# DG 16:0_18:1

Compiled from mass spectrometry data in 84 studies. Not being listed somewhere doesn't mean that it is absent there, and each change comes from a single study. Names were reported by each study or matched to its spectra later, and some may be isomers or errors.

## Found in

* blood plasma (Homo sapiens); 8 studies
* liver (Mus musculus); 8 studies
* blood plasma (Mus musculus); 6 studies
* heart (Mus musculus); 3 studies
* brain (Mus musculus); 3 studies
* HEK293 cells (Homo sapiens); 2 studies
* blood serum (Homo sapiens); 2 studies
* feces (Homo sapiens); 2 studies
* left ventricle (Homo sapiens); 2 studies
* MIA PaCa-2 cells (Homo sapiens); 2 studies
* iPSC-derived microglia (Homo sapiens); 2 studies
* bone marrow-derived macrophages (Mus musculus); 2 studies
* basal ganglia (Mus musculus); 2 studies
* cerebellum (Mus musculus); 2 studies
* cerebral cortex (Mus musculus); 2 studies
* hippocampus (Mus musculus); 2 studies
* hypothalamus (Mus musculus); 2 studies
* medulla (Mus musculus); 2 studies
* midbrain (Mus musculus); 2 studies
* olfactory bulb (Mus musculus); 2 studies
* pons (Mus musculus); 2 studies
* thalamus (Mus musculus); 2 studies
* liver tumor (Mus musculus); 2 studies
* lung (Mus musculus); 2 studies
* blood plasma (Rattus norvegicus); 2 studies
* aerial parts (Arabidopsis thaliana); 1 study
* shoot (Arabidopsis thaliana); 1 study
* blood serum (Bos taurus); 1 study
* 17CM98 cells (Canis lupus familiaris); 1 study
* Abram cells (Canis lupus familiaris); 1 study
* Angus cells (Canis lupus familiaris); 1 study
* Bliley cells (Canis lupus familiaris); 1 study
* C2 cells (Canis lupus familiaris); 1 study
* CML10C2 cells (Canis lupus familiaris); 1 study
* CML6M cells (Canis lupus familiaris); 1 study
* CMT12 cells (Canis lupus familiaris); 1 study
* CMT27 cells (Canis lupus familiaris); 1 study
* CTAC cells (Canis lupus familiaris); 1 study
* Cindy-HSA cells (Canis lupus familiaris); 1 study
* D17 cells (Canis lupus familiaris); 1 study
* DH82 cells (Canis lupus familiaris); 1 study
* Den-HSA cells (Canis lupus familiaris); 1 study
* Gracie cells (Canis lupus familiaris); 1 study
* HMPOS cells (Canis lupus familiaris); 1 study
* Jones cells (Canis lupus familiaris); 1 study
* Kinsey cells (Canis lupus familiaris); 1 study
* McKinley cells (Canis lupus familiaris); 1 study
* Moresco cells (Canis lupus familiaris); 1 study
* Nike cells (Canis lupus familiaris); 1 study
* OS24 cells (Canis lupus familiaris); 1 study
* OSA8 cells (Canis lupus familiaris); 1 study
* PARKS cells (Canis lupus familiaris); 1 study
* SB cells (Canis lupus familiaris); 1 study
* STSA-1 cells (Canis lupus familiaris); 1 study
* Tyler1 cells (Canis lupus familiaris); 1 study
* Tyler2 cells (Canis lupus familiaris); 1 study
* Yamane cells (Canis lupus familiaris); 1 study
* skeletal muscle (Danio rerio); 1 study
* head (Drosophila melanogaster); 1 study
* whole body (Haemonchus contortus); 1 study
* dried blood spots (Homo sapiens); 1 study
* tongue (Homo sapiens); 1 study
* melanoma xenograft tumor (Homo sapiens with Mus musculus); 1 study
* 22Rv1 cells (Homo sapiens); 1 study
* bone (Homo sapiens); 1 study
* adipose stem cells (Homo sapiens); 1 study
* superior frontal grey matter (Homo sapiens); 1 study
* superior frontal white matter (Homo sapiens); 1 study
* superior parietal grey matter (Homo sapiens); 1 study
* superior parietal white matter (Homo sapiens); 1 study
* A375 cells (Homo sapiens); 1 study
* hippocampus (Homo sapiens); 1 study
* umbilical cord blood plasma (Homo sapiens); 1 study
* HCT116 spheroids (Homo sapiens); 1 study
* HT-29 spheroids (Homo sapiens); 1 study
* U2OS cells (Homo sapiens); 1 study
* MCF-7 cells (Homo sapiens); 1 study
* T-47D cells (Homo sapiens); 1 study
* A549 cells (Homo sapiens); 1 study
* PANC-1 cells (Homo sapiens); 1 study
* blood (Homo sapiens); 1 study
* Hep3B cells (Homo sapiens); 1 study
* dorsolateral prefrontal cortex (Homo sapiens); 1 study
* HT-1080 cells (Homo sapiens); 1 study
* adipocyte spheroids (Homo sapiens); 1 study
* microglia (Homo sapiens); 1 study
* white adipose tissue (Homo sapiens); 1 study
* C2C12 cells (Mus musculus); 1 study
* adrenal gland (Mus musculus); 1 study
* brown adipose tissue (Mus musculus); 1 study
* ear skin (Mus musculus); 1 study
* eye (Mus musculus); 1 study
* feces (Mus musculus); 1 study
* kidney (Mus musculus); 1 study
* skeletal muscle (Mus musculus); 1 study
* small intestine (Mus musculus); 1 study
* testis (Mus musculus); 1 study
* white adipose tissue (Mus musculus); 1 study
* cecal contents (Mus musculus); 1 study
* cecal contents (Mus musculus with Clostridioides difficile); 1 study
* gastroesophageal junction (Mus musculus); 1 study
* entorhinal cortex (Mus musculus); 1 study
* primary visual cortex (Mus musculus); 1 study
* retina (Mus musculus); 1 study
* blood serum (Mus musculus); 1 study
* lung (Mus musculus with Mycobacterium tuberculosis); 1 study
* adipose tissue (Mus musculus); 1 study
* inguinal adipose tissue (Mus musculus); 1 study
* perigonadal adipose tissue (Mus musculus); 1 study
* bone marrow myeloid cells (Mus musculus); 1 study
* heart ventricle (Mus musculus); 1 study
* mPDAC1 cells (Mus musculus); 1 study
* pancreatic cancer cells (Mus musculus); 1 study
* microglia (Mus musculus); 1 study
* perigonadal white adipose tissue (Mus musculus); 1 study
* cortex (Mus musculus); 1 study
* white adipose tissue (Myotis lucifugus); 1 study
* aerial parts (Oryza sativa); 1 study
* blood serum (Rattus norvegicus); 1 study
* hippocampus (Rattus norvegicus); 1 study
* gastrocnemius muscle (Rattus norvegicus); 1 study
* heart (Rattus norvegicus); 1 study
* kidney (Rattus norvegicus); 1 study
* lung (Rattus norvegicus); 1 study
* liver (Rattus norvegicus); 1 study
* aerial parts (Solanum melongena); 1 study

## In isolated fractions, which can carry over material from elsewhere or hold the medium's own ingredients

* skeletal muscle, mitochondria (Homo sapiens); 1 study
* endothelial cells, extracellular vesicles (Mus musculus); 1 study
* skeletal muscle, mitochondria (Mus musculus); 1 study
* kidney cortex, mitochondria (Rattus norvegicus); 1 study

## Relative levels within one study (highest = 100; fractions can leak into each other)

* Mus musculus: pons 100, medulla 95, thalamus 87, cerebellum 83, down to hippocampus 31

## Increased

* blood plasma of rats | fructose diet vs normal diet | 1.8x (n=5)
* EDTA blood plasma of 10-month-old male db/db mice vs EDTA blood plasma of 10-month-old male db/m mice | db/db diabetic vs db/m control, both at daytime (ZT5) | 8.5x (n=4)
* EDTA blood plasma of 10-month-old male db/m mice | night (ZT17) vs day (ZT5) in db/m mice | 4.6x (n=3)
* blood plasma of adult male FVB/NJ mice | streptozotocin-induced diabetes (16 weeks) vs non-diabetic vehicle | 2.4x (n=6)
* blood plasma of adult human donors | diabetic kidney disease vs healthy control | 1.9x (n=15)
* serum from older men | diabetes vs non-diabetic controls | 3.6x (n=5)
* bone marrow-derived macrophages from male C57BL/6J mice | acetylated LDL preload vs untreated | 1.9x (n=4)
* bone marrow-derived macrophages from male C57BL/6J mice | TLR2 ligand (48 h) vs untreated | 3x (n=4)
* bone marrow-derived macrophages from male C57BL/6J mice | TLR3 ligand (48 h) vs untreated | 3.1x (n=4)
* bone marrow-derived macrophages from male C57BL/6J mice | TLR4 ligand (48 h) vs untreated | 5.8x (n=4); this study has 3 more such comparisons
* bone marrow-derived macrophages differentiated in culture from C57BL/6J mice | TLR7 ligand (24 h) vs untreated | 2.2x (n=4)
* bone marrow-derived macrophages differentiated in culture from C57BL/6J mice | TLR9 ligand (24 h) vs untreated | 2x (n=4)
* bone marrow-derived macrophages differentiated in culture from C57BL/6J mice | TLR2 ligand (48 h) vs untreated | 2.3x (n=4)
* bone marrow-derived macrophages differentiated in culture from C57BL/6J mice | TLR7 ligand (48 h) vs untreated | 4.1x (n=4)
* bone marrow-derived macrophages differentiated in culture from C57BL/6J mice | TLR9 ligand (48 h) vs untreated | 3.4x (n=4)
* bone marrow-derived macrophages from C57BL/6J mice | TLR2 ligand (48 h) vs untreated, wild type | 2.6x (n=4)
* bone marrow-derived macrophages from C57BL/6J mice | TLR3 ligand (48 h) vs untreated, wild type | 1.7x (n=3)
* bone marrow-derived macrophages from C57BL/6J mice | TLR4 ligand (48 h) vs untreated, wild type | 1.6x (n=4)
* bone marrow-derived macrophages from C57BL/6J mice | TLR2 ligand (48 h) vs untreated, TRIF knockout | 2.3x (n=4); this study has 2 more such comparisons
* bone marrow-derived macrophages from C57BL/6J mice | TLR2 ligand (48 h) vs untreated | 3x (n=4)
* bone marrow-derived macrophages from C57BL/6J mice | TLR3 ligand (48 h) vs untreated | 1.5x (n=4)
* bone marrow-derived macrophages from C57BL/6J mice | TLR4 ligand (48 h) vs untreated | 2.6x (n=4)
* bone marrow-derived macrophages from C57BL/6J mice | TLR7 ligand (48 h) vs untreated | 4.4x (n=4); this study has 2 more such comparisons
* bone marrow-derived macrophages from C57BL/6J mice, wild-type | TLR4 ligand vs untreated | 3.2x (n=4)
* bone marrow-derived macrophages from C57BL/6J mice, wild-type | TLR4 ligand plus interferon-gamma vs untreated | 1.6x (n=4)
* bone marrow-derived macrophages from C57BL/6J mice, IFNAR knockout | TLR4 ligand vs untreated, in IFNAR knockout cells | 2.8x (n=4)
* bone marrow-derived macrophages from C57BL/6J mice, IFNAR knockout | TLR4 ligand plus interferon-gamma vs untreated, in IFNAR knockout cells | 1.9x (n=4)
* bone marrow-derived macrophages from mice | LPS plus IFNγ vs untreated | 2.9x (n=4)
* dried blood spots from older men | diabetes vs non-diabetic controls | 2.3x (n=5)
* feces of six-month-old infants | atopic dermatitis with food allergy vs atopic dermatitis without food allergy | 3.9x (n=30)
* left ventricle heart tissue of mice | infarct region 3 h after ischemia/reperfusion vs sham control | 5.3x (n=6)
* left ventricle heart tissue of mice | border region 3 h after ischemia/reperfusion vs sham control | 4.9x (n=6)
* liver of 8-10 week old male C57BL/6J mice | Fads2 knockout vs wild type | 1.8x (n=3)
* liver of male C57BL/6 mice at 8 weeks of diet | trans-fat diet vs control diet, 8 weeks | 5.5x (n=6)
* liver of male C57BL/6 mice at 24 weeks of diet | trans-fat diet vs control diet, 24 weeks | 17x (n=6)
* liver of adult male C57BL/6N mice | high fat diet vs control diet, both PBS injected | 5.1x (n=4)
* liver of adult male mice | chronic 10% CCl4 vs olive oil control | 1.6x (n=6)
* liver of chow-fed mice | hepatocyte-specific Fitm2 knockout vs floxed control | 1.8x (n=5)
* mouse mPDAC1 pancreatic cancer cells cultured in TIFM (tumor interstitial fluid medium) | tung oil-BSA vs fatty acid-free BSA, cells in TIFM | 1.8x (n=3)
* KrasG12D; Trp53-null mouse pancreatic ductal adenocarcinoma cells (mPDAC1) cultured in RPMI-1640 | lipid-depleted vs lipid-replete serum, in RPMI | 2.1x (n=3)
* perigonadal white adipose tissue of adult mice | adipocyte-specific HSL knockout vs control | 8.9x (n=4)

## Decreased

* TERT-hWA adipocyte spheroids | 1 µM forskolin (3 h, lipolysis) vs DMSO control | 1.8x (n=3)
* blood plasma of adult male FVB/N mice | swim training (4 weeks) vs non-swimming | 2.2x (n=6)
* bone marrow-derived macrophages differentiated in culture from C57BL/6J mice | TLR3 ligand (24 h) vs untreated | 1.6x (n=4)
* cecal content of cefoperazone-treated adult C57BL/6 mice | 30 h after C. difficile challenge vs before challenge | 2.8x (n=7)
* ventricles of 26-week-old female mice | alkylglycerol diet vs standard chow, in dilated cardiomyopathy | 1.6x (n=7)
* ventricles of 26-week-old female mice | alkylglycerol diet vs standard chow, in non-transgenic mice | 1.7x (n=11)
* ventricles of 26-week-old male mice | alkylglycerol diet vs standard chow, in dilated cardiomyopathy | 1.5x (n=8)
* ventricles of 26-week-old male mice | alkylglycerol diet vs standard chow, in non-transgenic mice | 1.5x (n=7)
* human MCF-7 breast cancer cells | giredestrant (14 days) vs DMSO | 1.5x (n=4)
* human MCF-7 breast cancer cells | giredestrant plus palbociclib (7 days) vs DMSO | 1.6x (n=4)
* human T-47D breast cancer cells | palbociclib (200 nM, 7 days) vs DMSO | 1.6x (n=4)
* human T-47D breast cancer cells | giredestrant plus palbociclib (7 days) vs DMSO | 2.7x (n=4)

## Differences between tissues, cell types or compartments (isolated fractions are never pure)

* brain regions of 92-week-old wild-type C57BL/6N mice | cerebellum vs cerebral cortex | 1.9x higher (n=16)